Amino acids and related polar metabolites in the liver of vehicle-treated male ZDF rats

Zucker diabetic fatty (ZDF) rats carry a leptin receptor mutation that makes males obese and diabetic. These livers come from 17-week-old males given the gum arabic vehicle by mouth for six weeks as controls in a study of the liver-targeted mitochondrial uncoupler OPC-163493. Amino acids, urea-cycle intermediates, one-carbon metabolites, nucleosides and polyamines were quantified by capillary electrophoresis-triple quadrupole mass spectrometry against standard curves.

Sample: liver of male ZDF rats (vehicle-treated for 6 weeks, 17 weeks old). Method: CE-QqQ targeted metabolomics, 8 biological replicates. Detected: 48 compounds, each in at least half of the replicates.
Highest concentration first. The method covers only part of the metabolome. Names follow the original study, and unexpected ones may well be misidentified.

1. Urea
2. Glutamine
3. Glutathione
4. Glutamic acid
5. Alanine
6. Glycine
7. Betaine
8. Aspartic acid
9. Glutathione disulfide
10. Creatine
11. Histidine
12. Inosine
13. Lysine
14. Carnitine
15. Valine
16. Leucine
17. Adenosine
18. Serine
19. Isoleucine
20. Threonine
21. Choline
22. Ornithine
23. Tyrosine
24. Phenylalanine
25. S-Adenosylmethionine
26. Hypoxanthine
27. Asparagine
28. beta-Alanine
29. Guanosine
30. Tryptophan
31. Dimethylglycine
32. Methionine
33. S-Adenosylhomocysteine
34. Spermidine
35. Sarcosine
36. GABA
37. Citrulline
38. Spermine
39. Argininosuccinic acid
40. cis-3-Hydroxyproline
41. Creatinine
42. Betaine aldehyde
43. Cysteine
44. Adenine
45. Cystathionine
46. Arginine
47. Guanine
48. Putrescine — detected in 7 of 8

Urea, glutamine, glutathione, glutamate and alanine dominate, which fits the liver's roles in nitrogen disposal and glutathione synthesis. Arginine sits near the bottom of the list, as expected in a tissue with high arginase activity that converts it to urea and ornithine. Reduced glutathione far exceeds glutathione disulfide.